# Neurospora crassa NCU06844, Uncharacterized protein

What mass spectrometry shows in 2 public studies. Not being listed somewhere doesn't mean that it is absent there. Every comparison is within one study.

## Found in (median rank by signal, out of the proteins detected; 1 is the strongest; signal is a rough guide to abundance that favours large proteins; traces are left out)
- cultured cells	no. 1500 of 3600 (1 study)
- conidia	no. 1500 of 3600 (1 study)
- mycelium	no. 2100 of 3600 (1 study)